Plasmodium falciparum PF3D7_1249500 (Protein CutA, putative)

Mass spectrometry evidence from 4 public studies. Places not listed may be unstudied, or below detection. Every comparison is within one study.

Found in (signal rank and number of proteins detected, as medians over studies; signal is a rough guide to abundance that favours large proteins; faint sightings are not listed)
• cultured cells (Plasmodium falciparum with Homo sapiens)	rank 560 of 2600 (1 study)
• cultured cells	rank 1300 of 3800 (2 studies, 1200 to 1400)
• asexual blood stage (Plasmodium falciparum with Homo sapiens)	rank 2900 of 5900 (1 study)
• gametocytes	rank 2500 of 4300 (1 study)